KCTD10 – BTB domain-containing protein, Gallus gallus

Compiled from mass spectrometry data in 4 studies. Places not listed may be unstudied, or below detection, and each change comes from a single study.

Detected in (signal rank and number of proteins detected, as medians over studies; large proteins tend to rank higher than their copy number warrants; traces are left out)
* chondrogenic micromass culture: no. 3300 of 5900 (1 study)
* DT40 cells: no. 4000 of 6100 (1 study)
* brain: no. 4100 of 6300 (1 study)

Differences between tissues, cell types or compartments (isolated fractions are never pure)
* migrasomes (collagen) vs cell body — Gallus gallus embryo cells — 1.4× higher (n=3)